**Drosophila melanogaster Phytanoyl-CoA dioxygenase domain containing 1 (Dmel\CG14688)**

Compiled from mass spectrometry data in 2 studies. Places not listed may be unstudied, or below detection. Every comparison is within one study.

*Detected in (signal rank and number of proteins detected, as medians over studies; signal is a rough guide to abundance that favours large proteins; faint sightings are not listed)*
* flight muscle	#1200 of 2200 (1 study)

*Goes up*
* indirect flight muscles of adult Drosophila melanogaster; salm knockdown vs wild type: 7.8-fold (n=2)

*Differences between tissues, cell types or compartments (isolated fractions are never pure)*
* Drosophila melanogaster; jump muscle vs flight muscle: 1.5-fold higher (n=2)